# Mus musculus Gm9493 – 40S ribosomal protein S7

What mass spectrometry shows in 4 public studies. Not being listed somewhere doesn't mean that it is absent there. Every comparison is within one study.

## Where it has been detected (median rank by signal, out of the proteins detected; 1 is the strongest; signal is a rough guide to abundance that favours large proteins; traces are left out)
plantaris muscle  #120 of 300 (1 study)
kidney (Mus musculus with Mouse kidney parvovirus)  #440 of 2100 (1 study)

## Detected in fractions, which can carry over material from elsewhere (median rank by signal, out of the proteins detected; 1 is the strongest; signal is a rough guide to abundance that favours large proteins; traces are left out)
pancreas, soluble fraction  #270 of 4000 (1 study)
B16-F10 cells, extracellular vesicles  #380 of 1300 (1 study)